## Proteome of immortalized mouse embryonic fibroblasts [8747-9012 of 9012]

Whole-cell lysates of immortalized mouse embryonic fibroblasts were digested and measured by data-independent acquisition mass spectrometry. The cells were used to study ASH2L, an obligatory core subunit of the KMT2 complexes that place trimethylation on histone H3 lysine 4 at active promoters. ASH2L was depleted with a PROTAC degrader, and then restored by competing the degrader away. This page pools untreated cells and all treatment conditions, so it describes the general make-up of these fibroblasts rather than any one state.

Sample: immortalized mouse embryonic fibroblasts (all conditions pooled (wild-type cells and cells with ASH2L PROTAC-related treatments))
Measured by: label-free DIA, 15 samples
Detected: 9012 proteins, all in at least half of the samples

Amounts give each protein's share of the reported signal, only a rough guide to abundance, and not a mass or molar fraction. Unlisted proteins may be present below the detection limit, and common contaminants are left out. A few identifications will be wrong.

8747. Atf4 Cyclic AMP-dependent transcription factor ATF-4 [Q06507]: 0.13 ppm
8748. Ltbp4 Latent-transforming growth factor beta-binding protein 4 [Q8K4G1]: 0.13 ppm
8749. Elapor2 Endosome/lysosome-associated apoptosis and autophagy regulator family member 2 [Q3UZV7]: 0.13 ppm, seen in 14 of 15
8750. Penk Proenkephalin-A [P22005]: 0.13 ppm
8751. Adamtsl1 ADAMTS-like protein 1 [Q8BLI0]: 0.13 ppm, seen in 14 of 15
8752. Fbxo5 F-box only protein 5 [Q7TSG3]: 0.13 ppm
8753. Firrm FIGNL1-interacting regulator of recombination and mitosis [Q3TQQ9]: 0.13 ppm
8754. Sesn1 Sestrin-1 [P58006]: 0.13 ppm
8755. Garnl3 GTPase-activating Rap/Ran-GAP domain-like protein 3 [Q3V0G7]: 0.13 ppm, seen in 14 of 15
8756. Dpf1 Zinc finger protein neuro-d4 [Q9QX66]: 0.13 ppm
8757. Znf652 Zinc finger protein 652 [Q5DU09]: 0.13 ppm
8758. Intu Protein inturned [Q059U7]: 0.12 ppm
8759. Dnajc18 DnaJ homolog subfamily C member 18 [Q9CZJ9]: 0.12 ppm
8760. Mmp16 Matrix metalloproteinase-16 [Q9WTR0]: 0.12 ppm, seen in 8 of 15
8761. Aim2 Interferon-inducible protein AIM2 [Q91VJ1]: 0.12 ppm, seen in 9 of 15
8762. Spata13 Spermatogenesis-associated protein 13 [Q5DU57]: 0.12 ppm
8763. Map3k1 Mitogen-activated protein kinase kinase kinase 1 [P53349]: 0.12 ppm
8764. Snx29 Sorting nexin-29 [Q9D3S3]: 0.12 ppm
8765. Rsc1a1 Regulatory solute carrier protein family 1 member 1 [Q9ER99]: 0.12 ppm
8766. Bahd1 Bromo adjacent homology domain-containing 1 protein [Q497V6]: 0.12 ppm, seen in 14 of 15
8767. Gbp3 Guanylate-binding protein 3 [Q61107]: 0.12 ppm, seen in 13 of 15
8768. Sprtn DNA-dependent metalloprotease SPRTN [G3X912]: 0.12 ppm
8769. Rccd1 RCC1 domain-containing protein 1 [Q8BTU7]: 0.12 ppm
8770. Nudt17 m7GpppN-mRNA hydrolase NUDT17 [Q9CWD3]: 0.12 ppm
8771. Cep128 Centrosomal protein of 128 kDa [Q8BI22]: 0.12 ppm, seen in 12 of 15
8772. Asb7 Ankyrin repeat and SOCS box protein 7 [Q91ZU0]: 0.12 ppm
8773. Olfml3 Olfactomedin-like protein 3 [Q8BK62]: 0.12 ppm
8774. Rbm12b1 RNA-binding protein 12B-A [Q80YR9]: 0.12 ppm, seen in 14 of 15
8775. BC034090 cDNA sequence BC034090 [A0A087WP46]: 0.12 ppm
8776. Panx1 Pannexin-1 [Q9JIP4]: 0.12 ppm, seen in 12 of 15
8777. Ptp4a3 Protein tyrosine phosphatase type IVA 3 [Q9D658]: 0.12 ppm
8778. Socs2 Suppressor of cytokine signaling 2 [O35717]: 0.12 ppm
8779. Coro6 Coronin-6 [Q920M5]: 0.12 ppm, seen in 11 of 15
8780. Pkn3 Serine/threonine-protein kinase N3 [Q8K045]: 0.12 ppm
8781. Slc2a8 Solute carrier family 2, facilitated glucose transporter member 8 [Q9JIF3]: 0.12 ppm, seen in 11 of 15
8782. Heg1 Protein HEG homolog 1 [E9Q7X6]: 0.12 ppm
8783. Zfp84 Zinc finger protein 84 [Q9D654]: 0.11 ppm
8784. Znf276 Zinc finger protein 276 [Q8CE64]: 0.11 ppm
8785. Rbak RB-associated KRAB zinc finger protein [Q8BQC8]: 0.11 ppm
8786. Fbxl3 F-box/LRR-repeat protein 3 [Q8C4V4]: 0.11 ppm
8787. Neu3 Sialidase-3 [Q9JMH7]: 0.11 ppm, seen in 13 of 15
8788. Ptpn6 Tyrosine-protein phosphatase non-receptor type 6 [P29351]: 0.11 ppm, seen in 14 of 15
8789. Metrnl Meteorin-like protein [Q8VE43]: 0.11 ppm, seen in 11 of 15
8790. Cplane1 Ciliogenesis and planar polarity effector 1 [Q8CE72]: 0.11 ppm
8791. Mfap3l Microfibrillar-associated protein 3-like [Q9D3X9]: 0.11 ppm, seen in 13 of 15
8792. Adamts14 ADAM metallopeptidase with thrombospondin type 1 motif 14 [E9PX39]: 0.11 ppm, seen in 10 of 15
8793. Zmym6 Zinc finger, MYM-type 6 [Q8BS54]: 0.11 ppm
8794. Kiz Centrosomal protein kizuna [Q3UXL4]: 0.11 ppm
8795. Btrc F-box/WD repeat-containing protein 1A [Q3ULA2]: 0.11 ppm
8796. Cc2d2a Coiled-coil and C2 domain-containing protein 2A [Q8CFW7]: 0.11 ppm
8797. Spta1 Spectrin alpha chain, erythrocytic 1 [P08032]: 0.11 ppm
8798. Bahcc1 BAH and coiled-coil domain-containing protein 1 [Q3UHR0]: 0.11 ppm, seen in 13 of 15
8799. Znf503 Zinc finger protein 503 [Q7TMA2]: 0.11 ppm, seen in 12 of 15
8800. 2310061I04Rik RIKEN cDNA 2310061I04 gene [B8JJ69]: 0.11 ppm
8801. Ssx2ip Afadin- and alpha-actinin-binding protein [Q8VC66]: 0.1 ppm
8802. St6gal1 Beta-galactoside alpha-2,6-sialyltransferase 1 [Q64685]: 0.1 ppm
8803. Rad51c DNA repair protein RAD51 homolog 3 [Q924H5]: 0.1 ppm, seen in 13 of 15
8804. Mmachc Cyanocobalamin reductase / alkylcobalamin dealkylase [Q9CZD0]: 0.1 ppm
8805. Fsip2 Fibrous sheath-interacting protein 2 [A2ARZ3]: 0.1 ppm, seen in 14 of 15
8806. Mtmr11 Myotubularin-related protein 11 [Q3V1L6]: 0.1 ppm, seen in 8 of 15
8807. Esco1 N-acetyltransferase ESCO1 [Q69Z69]: 0.1 ppm
8808. Morc4 MORC family CW-type zinc finger protein 4 [Q8BMD7]: 0.1 ppm, seen in 10 of 15
8809. Znf518b Zinc finger protein 518B [B2RRE4]: 0.1 ppm, seen in 14 of 15
8810. Creb3l2 Cyclic AMP-responsive element-binding protein 3-like protein 2 [Q8BH52]: 0.1 ppm
8811. Ern1 Serine/threonine-protein kinase/endoribonuclease IRE1 [Q9EQY0]: 0.1 ppm
8812. Ippk Inositol-pentakisphosphate 2-kinase [Q6P1C1]: 0.1 ppm, seen in 14 of 15
8813. Ccbe1 Collagen and calcium-binding EGF domain-containing protein 1 [Q3MI99]: 0.1 ppm, seen in 12 of 15
8814. Psmb10 Proteasome subunit beta type-10 [O35955]: 0.099 ppm
8815. Mdm1 Nuclear protein MDM1 [Q9D067]: 0.099 ppm, seen in 14 of 15
8816. Zmat5 Zinc finger matrin-type protein 5 [Q9CQR5]: 0.099 ppm
8817. Slc25a39 Mitochondrial glutathione transporter SLC25A39 [Q9D8K8]: 0.099 ppm, seen in 14 of 15
8818. Hecw2 E3 ubiquitin-protein ligase HECW2 [Q6I6G8]: 0.099 ppm, seen in 10 of 15
8819. Dkk2 Dickkopf-related protein 2 [Q9QYZ8]: 0.099 ppm
8820. Glul Glutamine synthetase [P15105]: 0.099 ppm, seen in 13 of 15
8821. Q3UJC8 Uncharacterized protein C5orf34 homolog: 0.099 ppm
8822. Reck Reversion-inducing cysteine-rich protein with Kazal motifs [Q9Z0J1]: 0.099 ppm, seen in 14 of 15
8823. Rnf111 E3 ubiquitin-protein ligase Arkadia [Q99ML9]: 0.098 ppm
8824. Elmo1 Engulfment and cell motility protein 1 [Q8BPU7]: 0.097 ppm
8825. Hlx H2.0-like homeobox protein [Q61670]: 0.097 ppm, seen in 14 of 15
8826. Rnf150 RING finger protein 150 [Q5DTZ6]: 0.096 ppm, seen in 11 of 15
8827. Tada2a Transcriptional adapter 2-alpha [Q8CHV6]: 0.096 ppm
8828. Sort1 Sortilin [Q6PHU5]: 0.096 ppm, seen in 12 of 15
8829. Ttll4 Tubulin monoglutamylase TTLL4 [Q80UG8]: 0.095 ppm
8830. Dipk1a Divergent protein kinase domain 1A [Q9D6I7]: 0.094 ppm
8831. Kremen1 Kremen protein 1 [Q99N43]: 0.094 ppm, seen in 13 of 15
8832. Tmem98 Transmembrane protein 98 [Q91X86]: 0.093 ppm, seen in 14 of 15
8833. Zfp90 Zinc finger protein 90 [Q61967]: 0.092 ppm, seen in 14 of 15
8834. Rad54b DNA repair and recombination protein RAD54B [Q6PFE3]: 0.092 ppm
8835. Cntln Centlein [A2AM05]: 0.091 ppm
8836. Mfap3 Microfibril-associated glycoprotein 3 [Q922T2]: 0.091 ppm, seen in 9 of 15
8837. Slc2a3 Solute carrier family 2, facilitated glucose transporter member 3 [P32037]: 0.09 ppm, seen in 8 of 15
8838. Ppp1r15b Protein phosphatase 1 regulatory subunit 15B [Q8BFW3]: 0.09 ppm
8839. Bicral BRD4-interacting chromatin-remodeling complex-associated protein-like [Q8CHH5]: 0.089 ppm
8840. Kiaa0753 Protein moonraker [Q6A000]: 0.089 ppm, seen in 14 of 15
8841. Nhej1 Non-homologous end-joining factor 1 [Q3KNJ2]: 0.088 ppm
8842. Znf431 Zinc finger protein 431 [E9QAG8]: 0.088 ppm, seen in 8 of 15
8843. Zfp719 Zinc finger protein 719 [Q8BIV1]: 0.087 ppm, seen in 14 of 15
8844. Elf4 ETS-related transcription factor Elf-4 [Q9Z2U4]: 0.086 ppm, seen in 12 of 15
8845. Mbd6 Methyl-CpG-binding domain protein 6 [Q3TY92]: 0.086 ppm, seen in 13 of 15
8846. Fam174a Membrane protein FAM174A [Q9D3L0]: 0.085 ppm
8847. Dpysl4 Dihydropyrimidinase-related protein 4 [O35098]: 0.085 ppm, seen in 10 of 15
8848. Zfp267 Zinc finger protein 267 [A0A0G2JEM5]: 0.085 ppm
8849. Maml1 Mastermind-like protein 1 [Q6T264]: 0.084 ppm
8850. Runx1t1 Protein CBFA2T1 [Q61909]: 0.083 ppm
8851. Plxna2 Plexin-A2 [P70207]: 0.083 ppm, seen in 12 of 15
8852. Zfp51 Zinc finger protein 51 [Q3U4L8]: 0.083 ppm, seen in 14 of 15
8853. Zfp646 Zinc finger protein 646 [Q6NV66]: 0.083 ppm
8854. Cdin1 CDAN1-interacting nuclease 1 [Q3U4G0]: 0.083 ppm
8855. Gm14444 Predicted gene 14444 [A2ARW3]: 0.082 ppm, seen in 14 of 15
8856. Q149G0 UPF0561 protein C2orf68 homolog: 0.082 ppm, seen in 12 of 15
8857. Tnip2 TNFAIP3-interacting protein 2 [Q99JG7]: 0.082 ppm
8858. Ing5 Inhibitor of growth protein 5 [Q9D8Y8]: 0.082 ppm, seen in 14 of 15
8859. Il4r Interleukin-4 receptor subunit alpha [P16382]: 0.081 ppm
8860. Zscan12 Zinc finger and SCAN domain-containing protein 12 [Q9Z1D7]: 0.081 ppm
8861. Ppm1m Protein phosphatase 1M [Q8BU27]: 0.081 ppm
8862. Cxxc5 CXXC-type zinc finger protein 5 [Q91WA4]: 0.08 ppm, seen in 13 of 15
8863. Neil3 Endonuclease 8-like 3 [Q8K203]: 0.08 ppm, seen in 13 of 15
8864. Clu Clusterin [Q06890]: 0.079 ppm
8865. Mcm9 DNA helicase MCM9 [Q2KHI9]: 0.079 ppm
8866. Zfp60 Zinc finger protein 60 [P16374]: 0.079 ppm
8867. Cubn Cubilin [Q9JLB4]: 0.079 ppm, seen in 12 of 15
8868. Rpgr X-linked retinitis pigmentosa GTPase regulator [Q9R0X5]: 0.079 ppm
8869. Sall1 Sal-like protein 1 [Q9ER74]: 0.079 ppm, seen in 13 of 15
8870. Tgfb1 Transforming growth factor beta-1 proprotein [P04202]: 0.078 ppm
8871. Egr1 Early growth response protein 1 [P08046]: 0.078 ppm, seen in 11 of 15
8872. Cep83 Centrosomal protein of 83 kDa [Q9D5R3]: 0.078 ppm
8873. Fancg Fanconi anemia group G protein homolog [Q9EQR6]: 0.077 ppm
8874. Irak1bp1 Interleukin-1 receptor-associated kinase 1-binding protein 1 [Q9ESJ7]: 0.077 ppm, seen in 14 of 15
8875. Angel1 Protein angel homolog 1 [Q8VCU0]: 0.077 ppm, seen in 14 of 15
8876. Tlr4 Toll-like receptor 4 [Q9QUK6]: 0.077 ppm, seen in 8 of 15
8877. Tceanc2 Transcription elongation factor A N-terminal and central domain-containing protein 2 [Q8R2M0]: 0.076 ppm
8878. Snapc1 snRNA-activating protein complex subunit 1 [Q8K0S9]: 0.076 ppm
8879. Rsph3a Radial spoke head protein 3 homolog A [Q3UFY4]: 0.076 ppm, seen in 8 of 15
8880. Ccne2 G1/S-specific cyclin-E2 [Q9Z238]: 0.076 ppm, seen in 10 of 15
8881. Rbbp8 DNA endonuclease RBBP8 [Q80YR6]: 0.075 ppm, seen in 14 of 15
8882. Spin4 Spindlin-4 [Q8K1L2]: 0.075 ppm, seen in 11 of 15
8883. Adamts2 A disintegrin and metalloproteinase with thrombospondin motifs 2 [Q8C9W3]: 0.074 ppm
8884. Lrrc75a Leucine-rich repeat-containing protein 75A [Q7TSF4]: 0.074 ppm
8885. Bcorl1 BCL-6 corepressor-like protein 1 [A2AQH4]: 0.074 ppm, seen in 12 of 15
8886. Fhit Bis(5'-adenosyl)-triphosphatase [O89106]: 0.073 ppm, seen in 9 of 15
8887. Oaz1 Ornithine decarboxylase antizyme 1 [P54369]: 0.073 ppm
8888. Proser3 Proline and serine-rich protein 3 [Q7TSA6]: 0.073 ppm
8889. Stk40 Serine/threonine-protein kinase 40 [Q7TNL3]: 0.073 ppm, seen in 14 of 15
8890. Ccdc66 Coiled-coil domain-containing protein 66 [Q6NS45]: 0.073 ppm
8891. Znf414 Zinc finger protein 414 [Q9DCK4]: 0.072 ppm, seen in 13 of 15
8892. Tg Thyroglobulin [O08710]: 0.071 ppm, seen in 9 of 15
8893. Pcdhgc5 Protocadherin gamma-C5 [Q91XW9]: 0.071 ppm, seen in 12 of 15
8894. Adgrl1 Adhesion G protein-coupled receptor L1 [Q80TR1]: 0.071 ppm, seen in 12 of 15
8895. Pkmyt1 Membrane-associated tyrosine- and threonine-specific cdc2-inhibitory kinase [Q9ESG9]: 0.07 ppm, seen in 10 of 15
8896. Efcab7 EF-hand calcium-binding domain-containing protein 7 [Q8VDY4]: 0.07 ppm, seen in 14 of 15
8897. Ppp1r3f Protein phosphatase 1 regulatory subunit 3F [Q9JIG4]: 0.07 ppm
8898. Herc6 E3 ISG15--protein ligase Herc6 [F2Z461]: 0.069 ppm
8899. Ust Uronyl 2-sulfotransferase [Q8BUB6]: 0.068 ppm
8900. Adck2 Uncharacterized aarF domain-containing protein kinase 2 [Q6NSR3]: 0.068 ppm
8901. Zdhhc9 Palmitoyltransferase ZDHHC9 [P59268]: 0.066 ppm
8902. Elk4 ETS domain-containing protein Elk-4 [P41158]: 0.066 ppm, seen in 14 of 15
8903. Clmn Calmin [Q8C5W0]: 0.066 ppm, seen in 10 of 15
8904. Dnase1l1 Deoxyribonuclease-1-like 1 [Q9D7J6]: 0.065 ppm, seen in 9 of 15
8905. Gjc1 Gap junction gamma-1 protein [P28229]: 0.065 ppm
8906. Smarca1 SWI/SNF-related matrix-associated actin-dependent regulator of chromatin subfamily A member 1 [Q6PGB8]: 0.064 ppm, seen in 12 of 15
8907. Lrp5 Low-density lipoprotein receptor-related protein 5 [Q91VN0]: 0.063 ppm, seen in 12 of 15
8908. Tdrkh Tudor and KH domain-containing protein [Q80VL1]: 0.063 ppm, seen in 11 of 15
8909. Fam221a Protein FAM221A [Q8C790]: 0.063 ppm, seen in 13 of 15
8910. Ttyh2 Protein tweety homolog 2 [Q3TH73]: 0.062 ppm, seen in 8 of 15
8911. Sh2b3 SH2B adapter protein 3 [O09039]: 0.062 ppm, seen in 9 of 15
8912. Slc5a6 Sodium-dependent multivitamin transporter [Q5U4D8]: 0.062 ppm, seen in 9 of 15
8913. Afap1l2 Actin filament-associated protein 1-like 2 [Q5DTU0]: 0.062 ppm, seen in 11 of 15
8914. Dusp28 Dual specificity phosphatase 28 [Q8BTR5]: 0.061 ppm, seen in 13 of 15
8915. Sorl1 Sortilin-related receptor [O88307]: 0.061 ppm
8916. Setbp1 SET-binding protein [Q9Z180]: 0.061 ppm
8917. Sntb1 Beta-1-syntrophin [Q99L88]: 0.06 ppm, seen in 10 of 15
8918. Znf335 Zinc finger protein 335 [A2A5K6]: 0.06 ppm
8919. Pcsk6 Proprotein convertase subtilisin/kexin type 6 [F6XJP7]: 0.06 ppm, seen in 11 of 15
8920. Gnb5 Guanine nucleotide-binding protein subunit beta-5 [P62881]: 0.059 ppm
8921. Zfp141 Zinc finger protein 141 [G3UY09]: 0.058 ppm
8922. Fastkd3 FAST kinase domain-containing protein 3, mitochondrial [Q8BSN9]: 0.058 ppm
8923. Snai2 Zinc finger protein SNAI2 [P97469]: 0.058 ppm, seen in 11 of 15
8924. Wsb1 WD repeat and SOCS box-containing protein 1 [O54927]: 0.057 ppm, seen in 10 of 15
8925. Lrrc4c Leucine-rich repeat-containing protein 4C [Q8C031]: 0.057 ppm, seen in 10 of 15
8926. Pla2r1 Secretory phospholipase A2 receptor [Q62028]: 0.057 ppm
8927. Ptpn3 Tyrosine-protein phosphatase non-receptor type 3 [A2ALK8]: 0.057 ppm, seen in 9 of 15
8928. Prdm15 PR domain zinc finger protein 15 [E9Q8T2]: 0.057 ppm
8929. Cttnbp2 Cortactin-binding protein 2 [B9EJA2]: 0.056 ppm, seen in 13 of 15
8930. Cacna1g Voltage-dependent T-type calcium channel subunit alpha [Q5SUF7]: 0.055 ppm, seen in 12 of 15
8931. Chrd Chordin [Q9Z0E2]: 0.055 ppm, seen in 10 of 15
8932. Tspyl5 Testis-specific Y-encoded-like protein 5 [Q69ZB3]: 0.053 ppm, seen in 13 of 15
8933. Ccdc141 Coiled-coil domain-containing protein 141 [E9Q8Q6]: 0.053 ppm, seen in 11 of 15
8934. Rffl E3 ubiquitin-protein ligase rififylin [Q6ZQM0]: 0.053 ppm
8935. Flt4 Vascular endothelial growth factor receptor 3 [P35917]: 0.053 ppm, seen in 10 of 15
8936. Tbc1d14 TBC1 domain family member 14 [Q8CGA2]: 0.053 ppm, seen in 9 of 15
8937. Csrp3 Cysteine and glycine-rich protein 3 [P50462]: 0.052 ppm, seen in 11 of 15
8938. Cacnb2 Voltage-dependent L-type calcium channel subunit beta-2 [Q8CC27]: 0.051 ppm
8939. Zgrf1 5'-3' DNA helicase ZGRF1 [Q0VGT4]: 0.05 ppm
8940. Rgl1 Ral guanine nucleotide dissociation stimulator-like 1 [Q60695]: 0.05 ppm, seen in 13 of 15
8941. Pet100 Protein PET100 homolog, mitochondrial [P0DJE0]: 0.05 ppm
8942. Kmt2e Inactive histone-lysine N-methyltransferase 2E [Q3UG20]: 0.049 ppm
8943. Znf692 Zinc finger protein 692 [Q3U381]: 0.049 ppm, seen in 13 of 15
8944. Adcy9 Adenylate cyclase type 9 [P51830]: 0.049 ppm
8945. Cldn12 Claudin-12 [Q9ET43]: 0.048 ppm
8946. Q8K207 Uncharacterized protein C1orf21 homolog: 0.048 ppm
8947. Pwwp2b PWWP domain-containing protein 2B [E9Q9M8]: 0.047 ppm
8948. Znf436 Zinc finger protein 436 [Q8BPP0]: 0.047 ppm, seen in 13 of 15
8949. Cln3 Battenin [Q61124]: 0.047 ppm, seen in 12 of 15
8950. Klf8 Krueppel-like factor 8 [Q8BLM0]: 0.045 ppm, seen in 13 of 15
8951. Tro Melanoma-associated antigen D1 [Q6DIC6]: 0.045 ppm, seen in 9 of 15
8952. E0CYV9 Uncharacterized protein C4orf54 homolog: 0.044 ppm, seen in 9 of 15
8953. Nrcam Neuronal cell adhesion molecule [Q810U4]: 0.043 ppm, seen in 14 of 15
8954. Plekhg1 Pleckstrin homology domain containing, family G (with RhoGef domain) member 1 [A0A5F8MPP0]: 0.043 ppm
8955. Zfp748 Zinc finger protein 748 [Q7TPL6]: 0.043 ppm
8956. Mcf2l Guanine nucleotide exchange factor DBS [Q64096]: 0.043 ppm, seen in 13 of 15
8957. Epb41l4a Band 4.1-like protein 4A [P52963]: 0.042 ppm
8958. Zbtb24 Zinc finger and BTB domain-containing protein 24 [Q80X44]: 0.042 ppm, seen in 13 of 15
8959. Cdo1 Cysteine dioxygenase type 1 [P60334]: 0.042 ppm, seen in 11 of 15
8960. Malrd1 MAM and LDL-receptor class A domain-containing protein 1 [A2AJX4]: 0.041 ppm, seen in 9 of 15
8961. Tyro3 Tyrosine-protein kinase receptor TYRO3 [P55144]: 0.041 ppm, seen in 9 of 15
8962. Dusp7 Dual specificity protein phosphatase 7 [Q91Z46]: 0.041 ppm, seen in 10 of 15
8963. Adam22 Disintegrin and metalloproteinase domain-containing protein 22 [Q9R1V6]: 0.041 ppm, seen in 9 of 15
8964. Tet3 Methylcytosine dioxygenase TET3 [Q8BG87]: 0.041 ppm
8965. Dna2 DNA replication ATP-dependent helicase/nuclease DNA2 [Q6ZQJ5]: 0.04 ppm
8966. Slc22a15 Solute carrier family 22 member 15 [Q504N2]: 0.04 ppm, seen in 9 of 15
8967. Ezh1 Histone-lysine N-methyltransferase EZH1 [P70351]: 0.039 ppm, seen in 14 of 15
8968. Rbm41 RNA-binding protein 41 [Q8JZV4]: 0.039 ppm, seen in 13 of 15
8969. Ptpn13 Tyrosine-protein phosphatase non-receptor type 13 [Q64512]: 0.038 ppm, seen in 10 of 15
8970. Klf10 Krueppel-like factor 10 [O89091]: 0.037 ppm, seen in 8 of 15
8971. Zfp955a Zinc finger protein 422, related sequence 1 [Q80XR7]: 0.037 ppm, seen in 13 of 15
8972. Vash2 Tubulinyl-Tyr carboxypeptidase 2 [Q8C5G2]: 0.036 ppm, seen in 12 of 15
8973. Taf4b Transcription initiation factor TFIID subunit 4B [G5E8Z2]: 0.036 ppm
8974. Bcl2 Apoptosis regulator Bcl-2 [P10417]: 0.035 ppm, seen in 11 of 15
8975. Jdp2 Jun dimerization protein 2 [P97875]: 0.034 ppm, seen in 9 of 15
8976. Stil SCL-interrupting locus protein homolog [Q60988]: 0.033 ppm, seen in 13 of 15
8977. Usp21 Ubiquitin carboxyl-terminal hydrolase 21 [Q9QZL6]: 0.033 ppm, seen in 11 of 15
8978. Cenpi Centromere protein I [Q8K1K4]: 0.032 ppm, seen in 9 of 15
8979. Nrip1 Nuclear receptor-interacting protein 1 [Q8CBD1]: 0.032 ppm, seen in 14 of 15
8980. Trpv2 Transient receptor potential cation channel subfamily V member 2 [Q9WTR1]: 0.032 ppm
8981. Sh3bgr SH3 domain-binding glutamic acid-rich protein [Q9WUZ7]: 0.031 ppm
8982. Poli DNA polymerase iota [Q6R3M4]: 0.031 ppm, seen in 13 of 15
8983. Gfpt2 Glutamine--fructose-6-phosphate aminotransferase [isomerizing] 2 [Q9Z2Z9]: 0.031 ppm, seen in 12 of 15
8984. Esrra Steroid hormone receptor ERR1 [O08580]: 0.029 ppm
8985. Fli1 Friend leukemia integration 1 transcription factor [P26323]: 0.029 ppm, seen in 9 of 15
8986. Phf1 PHD finger protein 1 [Q9Z1B8]: 0.029 ppm, seen in 12 of 15
8987. H2-T23 H-2 class I histocompatibility antigen, D-37 alpha chain [P06339]: 0.029 ppm, seen in 10 of 15
8988. Card6 Caspase recruitment domain family, member 6 [E9PWH2]: 0.028 ppm
8989. Swt1 Transcriptional protein SWT1 [Q9DBQ9]: 0.028 ppm, seen in 10 of 15
8990. Znf250 Zinc finger protein 250 [Q7TNU6]: 0.026 ppm, seen in 8 of 15
8991. Sema3b Semaphorin-3B [Q62177]: 0.024 ppm, seen in 10 of 15
8992. Ankrd12 Ankyrin repeat domain 12 [G5E893]: 0.023 ppm, seen in 10 of 15
8993. Setmar Histone-lysine N-methyltransferase SETMAR [Q80UJ9]: 0.023 ppm, seen in 13 of 15
8994. Dcbld1 Discoidin, CUB and LCCL domain-containing protein 1 [Q9D4J3]: 0.023 ppm
8995. Lzts3 Leucine zipper putative tumor suppressor 3 [A2AHG0]: 0.023 ppm
8996. Lama2 Laminin subunit alpha-2 [Q60675]: 0.022 ppm, seen in 11 of 15
8997. Shtn1 Shootin-1 [Q8K2Q9]: 0.022 ppm, seen in 11 of 15
8998. Tenm4 Teneurin-4 [Q3UHK6]: 0.02 ppm, seen in 11 of 15
8999. Cep95 Centrosomal protein of 95 kDa [Q8BVV7]: 0.02 ppm, seen in 12 of 15
9000. Faxc Failed axon connections homolog [Q3UMF9]: 0.02 ppm, seen in 8 of 15
9001. Fam149b1 Primary cilium assembly protein FAM149B1 [Q6NSV7]: 0.02 ppm, seen in 14 of 15
9002. Syngap1 Ras/Rap GTPase-activating protein SynGAP [F6SEU4]: 0.019 ppm, seen in 11 of 15
9003. Zfp948 Zinc finger protein 948 [Q6DFU8]: 0.018 ppm
9004. Trpc1 Short transient receptor potential channel 1 [Q61056]: 0.016 ppm, seen in 9 of 15
9005. Mrnip MRN complex-interacting protein [Q9D1F5]: 0.015 ppm, seen in 12 of 15
9006. Rev3l DNA polymerase zeta catalytic subunit [Q61493]: 0.015 ppm, seen in 12 of 15
9007. Meis2 Homeobox protein Meis2 [P97367]: 0.014 ppm, seen in 9 of 15
9008. Phtf1 Protein PHTF1 [Q9QZ09]: 0.014 ppm, seen in 9 of 15
9009. Gsta2 Glutathione S-transferase A2 [P10648]: 0.011 ppm, seen in 9 of 15
9010. Cacnb1 Voltage-dependent L-type calcium channel subunit beta-1 [Q8R3Z5]: 0.0074 ppm, seen in 8 of 15
9011. Phf20 PHD finger protein 20 [Q8BLG0]: 0.0072 ppm, seen in 10 of 15
9012. Ssh2 Protein phosphatase Slingshot homolog 2 [Q5SW75]: 0.0058 ppm, seen in 8 of 15